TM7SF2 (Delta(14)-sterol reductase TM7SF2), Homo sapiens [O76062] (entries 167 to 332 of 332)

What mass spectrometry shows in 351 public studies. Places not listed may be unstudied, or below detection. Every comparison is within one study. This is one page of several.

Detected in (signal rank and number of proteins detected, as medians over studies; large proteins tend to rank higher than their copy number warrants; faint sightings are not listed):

- midbrain organoids — no. 4200 of 6300 (1 study)
- SH-SY5Y cells — no. 4900 of 8400 (7 studies, 2200 to 6500)
- K562 cells — no. 4300 of 6200 (1 study)
- HCT116 cells — no. 4800 of 7700 (6 studies, 3000 to 7400)
- MIA PaCa-2 cells — no. 4500 of 7000 (1 study)
- kidney cortex — no. 4300 of 6200 (1 study)
- HUVEC — no. 5200 of 8900 (2 studies, 4900 to 5400)
- transplanted colon organoids — no. 4500 of 6700 (1 study)
- embryoid bodies — no. 5400 of 9500 (1 study)
- cultured cancer cells — no. 5100 of 8300 (1 study)
- mammary xenograft tumor (Homo sapiens with Mus musculus) — no. 5100 of 8300 (1 study)
- blood outgrowth endothelial cells — no. 5200 of 8300 (1 study)
- ARPE-19 cells — no. 5200 of 8300 (1 study)
- Caco-2 cells (Homo sapiens with Severe acute respiratory syndrome coronavirus 2) — no. 4900 of 7400 (1 study)
- lung — no. 5800 of 9800 (2 studies, 4700 to 6900)
- SW620 cells — no. 5400 of 7900 (1 study)
- SU.86.86 cells — no. 5400 of 7900 (1 study)
- medulloblastoma — no. 5500 of 8200 (1 study)
- lung endothelial cells — no. 5600 of 8500 (1 study)
- medulloblastoma tumor — no. 5600 of 8300 (1 study)
- aortic endothelial cells — no. 5800 of 8600 (1 study)
- iPSC-derived macrophages — no. 6000 of 9100 (1 study)
- D283 Med cells — no. 6200 of 9600 (1 study)
- LS180 cells — no. 7000 of 11000 (1 study)

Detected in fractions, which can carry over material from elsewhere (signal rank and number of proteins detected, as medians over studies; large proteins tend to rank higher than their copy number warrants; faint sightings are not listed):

- adipocytes, mitochondria — no. 360 of 2000 (1 study)
- HEK293 cells, exported nanoparticle-condensate complexes — no. 590 of 2500 (1 study)
- liver, microsomes — no. 820 of 3800 (1 study)
- foreskin fibroblasts, nucleus — no. 950 of 4500 (1 study)

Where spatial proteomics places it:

- endoplasmic reticulum — liver, iNeurons

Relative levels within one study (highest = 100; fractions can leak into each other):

- prostate cancer cell lines 100, ovary cancer cell lines 34, pancreas cancer cell lines 30, breast cancer cell lines 26, down to central nervous system cancer cell lines 9
- MCF7 cells 100, HCC1187 cells 61, SK-BR-3 cells 60, HCC70 cells 54, down to HCC1569 cells 24
- T47D cells 100, MCF7 cells 99, HCC1419 cells 78, CAL-51 cells 36, down to MDA-MB-157 cells 27
- hepatocytes 100, Kupffer cells 3, liver sinusoidal endothelial cells 1
- MN-60 cells 100, COG-LL-402h cells 95, P30-OHKUBO cells 83, MOLT-14 cells 82, down to MOLT-3 cells 28
- TT cells 100, SU.86.86 cells 9, KYSE-270 cells 6
- adipocytes 100, white adipose tissue 46, stromal vascular fraction 35
- Hep3B cells 100, PLC/PRF/5 cells 86, HepG2 cells 65, HuH-1 cells 36, down to Huh7 cells 19
- MCF7 cells 100, Jurkat cells 33, NCI-H2030 cells 17, SK-MEL-147 cells 13, down to K562 cells 8
- LNCaP cells 100, HepG2 cells 49, MCF7 cells 31, Jurkat cells 23, down to U2OS cells 1
- Hep3B cells 100, PLC/PRF/5 cells 86, HepG2 cells 65, HuH-1 cells 36, down to PH5CH-LTm cells 10
- KURAMOCHI cells 100, NIH:OVCAR-3 cells 74, CaOV3 cells 60, OVSAHO cells 43, down to A2780 cells 16

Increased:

- human 22Rv1 prostate cancer cells vs human RWPE-1 benign prostate epithelial cells | 22Rv1 prostate cancer cells vs benign RWPE-1 cells, both in MEM | 14x (n=3)
- human A431 epidermoid carcinoma cells | gefitinib (48 h) vs untreated, both with control siRNA | 1.5x (n=3)
- human A549 lung adenocarcinoma cells | bleomycin (60 ug/mL, 72 h) vs DMSO control | 2.9x (n=5)
- human A549 lung carcinoma cells | cisplatin vs dimethylformamide vehicle | 4.9x (n=5)
- human A673 Ewing sarcoma cells with doxycycline-inducible EWSR1-FLI1 shRNA | doxycycline-induced EWSR1-FLI1 knockdown vs untreated | 1.6x (n=3)
- human cerebral organoids derived from stem cells | day 25 vs day 0 of differentiation | 2.3x (n=4)
- human cerebral organoids derived from stem cells | day 43 vs day 0 of differentiation | 1.5x (n=4)
- human cerebral organoids derived from stem cells | day 70 vs day 0 of differentiation | 1.5x (n=4)
- human cerebral organoids derived from stem cells | day 120 vs day 0 of differentiation | 1.4x (n=4)
- primary human intrahepatic cholangiocytes grown in culture | 3 µM Compound X (18 h) vs DMSO vehicle | 2.4x (n=3)
- differentiated epithelial cells of human colon organoids grown in vitro vs stem cells of human colon organoids grown in vitro | differentiated cells vs stem cells | 1.5x (n=3)
- normal human dermal fibroblasts cultured in vitro | conversion into adipocyte-like cells vs non-converted fibroblasts | quantified only in Adipocyte-like (n=6)
- human neocortex-derived neuroepithelial stem cell cultures | 30 days of differentiation vs undifferentiated stem cells | 3.5x (n=3)
- human neocortex-derived neuroepithelial stem cell cultures | 60 days of differentiation vs undifferentiated stem cells | 6.3x (n=3)
- human neocortex-derived neuroepithelial stem cell cultures | 90 days of differentiation vs undifferentiated stem cells | 4.1x (n=3)
- human neocortex-derived neuroepithelial stem cell cultures | 120 days of differentiation vs undifferentiated stem cells | 4.9x (n=2)
- embryoid bodies differentiated from human HS980 embryonic stem cells vs human HS980 embryonic stem cells | embryoid body differentiation vs undifferentiated stem cells | 1.3x (n=3)
- pan-cytokeratin-positive keratinocytes laser-microdissected from FFPE skin biopsies of people | toxic epidermal necrolysis vs healthy skin | 3.4x (n=5)
- human EW-22 Ewing sarcoma cells with doxycycline-inducible EWSR1-FLI1 shRNA | doxycycline-induced EWSR1-FLI1 knockdown vs untreated | 1.9x (n=3)
- human HCC827 lung adenocarcinoma cells | gefitinib-resistant HCC827/GR vs parental HCC827 | 1.6x (n=3)
- human HEK293 cells | COX6B1 knockout vs wild type | 1.6x (n=3)
- human HEK293T cells | chronic heat stress 39 °C for 4 days vs 37 °C, Hsp90α knockout | 1.9x (n=3)
- CD34-positive hematopoietic stem cells from mobilized peripheral blood of healthy donors, expanded in vitro | 14 days on 3D PDMS scaffolds vs day 0 | 1.6x (n=4)
- human embryonic stem cell-derived skeletal muscle myotubes (GENEA016 line) differentiated in culture | follistatin vs untreated | 1.8x (n=3)
- human HT29 colorectal cancer cells | PHD2 and GSTP1 double knockout vs control | 2.9x (n=3)
- human IMR90 lung fibroblasts | replicative senescence vs proliferative | 1.6x (n=4)
- human IMR90 lung fibroblasts | replicative senescence vs proliferative, both treated with 8 uM Bortezomib for 4 h | 1.6x (n=4)
- induced hepatocytes differentiated from human iPSCs in culture vs human induced pluripotent stem cells | induced hepatocytes vs iPSCs, both control | quantified only in iHep control (n=5)
- human hiPSC-derived Ngn2-induced neurons vs human hiPSCs | Ngn2-induced neurons (18 days) vs hiPSCs | 3.9x (n=2)
- H9 human embryonic stem cells differentiating into induced neurons by NGN2 induction | day 1 vs day 0 of neuronal differentiation | 1.7x (n=2)
- H9 human embryonic stem cells differentiating into induced neurons by NGN2 induction | day 2 vs day 0 of neuronal differentiation | 2.3x (n=2)
- H9 human embryonic stem cells differentiating into induced neurons by NGN2 induction | day 4 vs day 0 of neuronal differentiation | 2.2x (n=2)
- H9 human embryonic stem cells differentiating into induced neurons by NGN2 induction | day 6 vs day 0 of neuronal differentiation | 2.5x (n=2); this study has 3 more such comparisons
- human H9 embryonic stem cell-derived induced neurons at day 20 of differentiation | ATG12 knockout vs wild type | 1.3x (n=4)
- human iPSC-derived cells carrying doxycycline-inducible NGN2, cultured feeder-free | day 7 of neuronal induction vs undifferentiated iPSCs | 3.7x (n=3)
- human iPSC-derived cells carrying doxycycline-inducible NGN2, cultured feeder-free | day 14 of neuronal induction vs undifferentiated iPSCs | 4.1x (n=3)
- human induced pluripotent stem cells 201B7 vs human dermal fibroblasts HDF1388 in culture | iPSC 201B7 vs parental dermal fibroblasts | 3.6x (n=3)
- human iPSC-derived cardiomyocytes | day 60 vs day 5 of maturation, cTnC D65A mutant | quantified only in D65A day 60 flat (n=3)
- human induced pluripotent stem cells differentiated into keratinocytes in culture | day 17 of differentiation vs day 0 | 2.1x (n=5)
- human KOLF2.1J iPSCs differentiated into neurons in culture | day 7 of neuronal differentiation vs undifferentiated iPSCs | 5.2x (n=5)
- human KOLF2.1J iPSCs differentiated into neurons in culture | day 10 of neuronal differentiation vs undifferentiated iPSCs | 5.4x (n=5)
- human KOLF2.1J iPSCs differentiated into neurons in culture | day 14 of neuronal differentiation vs undifferentiated iPSCs | 5.8x (n=5)
- human KOLF2.1J iPSCs differentiated into neurons in culture | day 21 of neuronal differentiation vs undifferentiated iPSCs | 5.5x (n=5)
- human KOLF2.1J iPSCs differentiated into neurons in culture | day 28 of neuronal differentiation vs undifferentiated iPSCs | 4.9x (n=5)
- human Ff-I01 iPSCs differentiated into hepatocyte-like cells in 2D culture | day 4 of differentiation vs day 0 iPSCs | 2.2x (n=2)
- human Ff-I01 iPSCs differentiated into hepatocyte-like cells in 2D culture | day 7 of differentiation vs day 0 iPSCs | 2.6x (n=3)
- human Ff-I01 iPSCs differentiated into hepatocyte-like cells in 2D culture | day 9 of differentiation vs day 0 iPSCs | 2.8x (n=3)
- human Jurkat T cells | activation for 6 h vs unstimulated | 1.5x (n=3)
- human K562 leukemia cells | CDS2 knockout vs control sgRNA | 1.8x (n=4)
- fresh-frozen tumour tissue from patients with liver or bile duct cancers | hepatocellular carcinoma vs intrahepatic cholangiocarcinoma on normal liver | 9.2x (n=6)
- human LNCaP prostate cancer cells vs human RWPE-1 benign prostate epithelial cells | LNCaP prostate cancer cells vs benign RWPE-1 cells, both in MEM | 21x (n=3)
- human LNCaP cells | compound T (48 h) vs DMSO | 1.8x (n=3)
- human MCF7 breast cancer cells | long-term estrogen-deprived (LTED) cells in their own estrogen-free medium vs parental cells in normal medium | 1.9x (n=3)
- human MCF7 breast cancer cells | long-term estrogen deprivation vs parental regular medium | 2.5x (n=3)
- human MDA-MB-231 breast cancer cells | palbociclib (7 days) vs DMSO, in serum-containing medium | 2.3x (n=2)
- human MDA-MB-231 breast cancer cells | palbociclib (7 days) vs DMSO, serum-free medium for the last 24 h | 1.6x (n=3)
- human PANC-1 pancreatic cancer cells | PRLX-93936 (500 nM, 10 h) vs DMSO | 1.7x (n=3)
- human PANC-1 pancreatic cancer cells | RMC-7977 (24 h) vs DMSO | 1.7x (n=3)
- human PANC-1 pancreatic cancer cells | RMC-7977 (168 h) vs DMSO | 4.7x (n=3)
- human pancreatic ductal adenocarcinoma cells | sotorasib plus JWJ-01-306 vs sotorasib alone (5 days) | 1.5x (n=3)
- pancreatic cells differentiated in vitro from human embryonic stem cell line HUES8 | day 59 duct-like organoids vs day 13 pancreatic progenitors | 1.9x (n=3)
- human PC3 prostate cancer cells vs human RWPE-1 benign prostate epithelial cells | PC3 prostate cancer cells vs benign RWPE-1 cells, both in MEM | 16x (n=3)
- human PC3 cells | compound T (48 h) vs DMSO | 1.6x (n=3)
- human ReNcell neural stem cells differentiated into neurons | day 8 vs day 0 of neuronal induction, 2D culture | 2.1x (n=2)
- human ReNcell neural stem cells differentiated into neurons | day 18 vs day 0 of neuronal induction, 2D culture | 1.9x (n=2)
- human ReNcell neural stem cells differentiated into neurons | day 3 vs day 0 of neuronal induction, 3D culture | 1.5x (n=2)
- human ReNcell neural stem cells differentiated into neurons | day 8 vs day 0 of neuronal induction, 3D culture | 1.9x (n=2)
- human ReNcell neural stem cells differentiated into neurons | day 18 vs day 0 of neuronal induction, 3D culture | 2.1x (n=2)
- in vitro differentiated human SGBS adipocytes | 10 µM TBBPS vs DMSO (4 days) | 1.7x (n=4)
- in vitro differentiated human SGBS adipocytes | rosiglitazone vs DMSO (8 days) | 2x (n=3)
- in vitro differentiated human SGBS adipocytes | 10 µM TBBPS vs DMSO (8 days) | 1.8x (n=4)
- in vitro differentiated human SGBS adipocytes | 10 µM TCBPS vs DMSO (8 days) | 1.6x (n=4)
- human SH-SY5Y neuroblastoma cells | retinoic acid (7 days) vs vehicle | quantified only in RA 7 d (n=3)
- human SH-SY5Y neuroblastoma cells | differentiated vs undifferentiated, wild type | 4.5x (n=3)
- human SH-SY5Y neuroblastoma cells | FT671 vs DMSO, undifferentiated | 7.4x (n=3)
- human SH-SY5Y neuroblastoma cells | retinoic acid in 10% FBS for 6 days vs undifferentiated | quantified only in high RA d6 (n=3)
- human SH-SY5Y neuroblastoma cells | retinoic acid then retinoic acid plus TPA in 10% FBS for 6 days vs undifferentiated | quantified only in high RA/TPA d6 (n=3)
- human SH-SY5Y neuroblastoma cells | differentiation for 10 days vs undifferentiated, wild type | 3.1x (n=3)
- human SW1222 colorectal cancer cells | hypoxia vs normoxia, both at pH 7.4 | 1.5x (n=3)
- human THP-1 monocytic cells | 40 nM bis-HTE-dd-cGAMP for 18 h vs untreated | 2.4x (n=4)
- human naive pluripotent stem cells differentiated in 2D culture toward trophectoderm | 2% DMSO vs N2B27 medium without DMSO | 4.7x
- human WaGa Merkel cell carcinoma cells | TA shRNA knockdown vs no knockdown, both with doxycycline for 9 days | quantified only in TA knockdown (n=3)
- human WaGa Merkel cell carcinoma cells | TA shRNA knockdown vs wild type (10 days) | 3.5x (n=3)
- human WI-38 fibroblast cells | aging vs control | 2.2x

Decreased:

- primary B cells isolated from human peripheral blood and cultured | EBV infection (2 days) vs uninfected | 1.4x (n=3)
- surgically resected breast tissue from patients with triple-negative breast cancer | triple-negative breast tumor vs matched adjacent non-tumor tissue | 1.8x (n=9)
- human Calu-3 lung adenocarcinoma cells | alpha variant SARS-CoV-2 (7 days) vs not infected | 1.7x (n=3)
- engineered cardiac microtissues from human embryonic stem cell-derived cardiomyocytes and fibroblasts | hESC-macrophage engraftment vs no macrophages, day 3 | 1.9x (n=7)
- human HCT116 colorectal cancer cells | BRG1 knockout after 8 months vs early time point | 2.9x (n=2)
- human Hep3B hepatoma cells with endogenous PNPLA3 (HiBiT-tagged) | PNPLA3-I148M vs wild-type PNPLA3 | 1.4x (n=8)
- human H9 embryonic stem cell-derived induced neurons at day 12 of differentiation | FAM134C-GFP rescue vs double knockout without rescue | 1.4x (n=3)
- human iPSC-derived endothelial cells vs human induced pluripotent stem cells | iPSC-derived endothelial cells (day 21) vs undifferentiated iPSCs | 2.5x (n=3)
- human jejunal enteroids derived from adult stem cells | apical-out suspension culture vs Matrigel culture, both in differentiation medium for 6 days | 1.7x (n=4)
- kidney organoids differentiated from human induced pluripotent stem cells | day 34 vs day 22 of differentiation | 2.5x (n=3)
- liver tissue from patients with hepatocellular carcinoma | hepatocellular carcinoma tumor vs adjacent non-tumor tissue | 2.2x (n=124)
- RIPA-soluble protein fraction of human liver tissue | severe alcohol-related hepatitis vs healthy liver | 3.1x (n=11)
- RIPA-soluble protein fraction of human liver tissue | alcohol-related cirrhosis vs healthy liver | 1.9x (n=11)
- lung tissue of non-small cell lung cancer patients | lung tumor vs normal tumor-adjacent tissue | 1.7x (n=25)
- membrane proteins from human lung adenocarcinoma cell lines | CL1-5 cell line vs CL1-0 cell line | 6x (n=3)
- hSYN1::dTomato-positive cells FACS-sorted from telencephalic organoids grown from human H9 dual reporter stem cells | day 120 vs day 40 in hSYN1::dTomato+ neurons | 1.5x (n=3)
- human PSN1 pancreatic cancer cells | JNJ-64619178 plus indisulam (96 h) vs DMSO | 2.3x (n=8)
- human induced pluripotent stem cell-derived retinal pigment epithelium monolayers | 12 h after enzymatic dissociation vs undissociated monolayer | 1.3x (n=3)
- human SW620 colorectal adenocarcinoma cells vs human SW480 colorectal adenocarcinoma cells | SW620 vs SW480 cells | 1.6x (n=3)
- human U251 glioblastoma cells under continuous temozolomide treatment | temozolomide for 21 days vs untreated | 2.6x (n=5)

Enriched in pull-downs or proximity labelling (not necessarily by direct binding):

- neutravidin pull-downs of clicked probe-labeled proteins from human epithelial cancer cells | x-alk-IAA probe with UV vs DMSO vehicle | quantified only in x-alk-IAA UV (n=4)
- neutravidin pull-downs of clicked probe-labeled proteins from human epithelial cancer cells | x-alk-IAA probe with UV vs without UV | 3.4x (n=4)
- anti-FLAG pull-downs from human Huh7 cells expressing FLAG-tagged dengue virus envelope protein | wild-type envelope pull-down vs control pull-down | 11x (n=3)
- anti-FLAG pull-downs from human Huh7 cells expressing FLAG-tagged dengue virus envelope protein | E273T envelope pull-down vs control pull-down | 10x (n=3)
- StcE E447D mucin pull-downs from human OVCAR-3 ovarian cancer cell lysate vs human OVCAR-3 ovarian cancer cell lysate | StcE E447D pull-down vs unenriched lysate | 100x (n=3)

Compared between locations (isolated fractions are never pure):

- Homo sapiens | primary adipocytes vs stromal vascular fraction | 2.8x higher (n=7)
- extracellular vesicles isolated by density gradient from postmortem brain tissue of individuals with Alzheimer's disease | density fraction 7 (mitochondria-enriched EVs) vs fraction 4 (endo-lysosomal-enriched EVs) | 2.2x higher (n=8)
- Homo sapiens CD4+ T cells | membrane/organelle fraction vs cytosol, resting cells | 2.7x higher (n=3)
- cortical brain tissue of healthy adult humans | isolated cerebral vessels vs bulk cortical tissue | 6.6x higher (n=4)
- laser-capture microdissected formalin-fixed lung tissue from humans | fibroblastic foci vs IPF alveoli | quantified only in IPF alveoli (n=12)
- Homo sapiens foreskin fibroblasts | nuclear vs cytoplasmic fraction, mock-infected | 10x higher (n=3)
- Homo sapiens HEK293F cells | nuclear fraction vs cytoplasmic fraction | 4.4x higher (n=4)
- Homo sapiens | hepatic stellate cells vs hepatocytes | quantified only in Hepatocytes (n=3)
- Homo sapiens | HepG2 cells vs PH5CH hepatocytes | 2x higher (n=3)
- Homo sapiens | HUVECs vs iPSCs | quantified only in iPSC (n=3)
- Homo sapiens | hiPS cells vs HEK293 cells, both carrying inducible KRAB-dCas9 | quantified only in inducible CRISPRi hiPSC (n=3)
- Homo sapiens | KURAMOCHI vs OVSAHO cells | 2.3x higher (n=6)
- Homo sapiens | KURAMOCHI vs CAOV3 cells | 1.6x higher (n=6)
- Homo sapiens | liver sinusoidal endothelial cells vs hepatocytes | 95x lower (n=3)
- human neural stem cells | nucleus vs cytosol | 1.7x higher (n=4)
- Homo sapiens | hSYN1::dTomato+ neurons vs SOX2::EGFP+ progenitors at day 60 | 1.3x higher (n=3)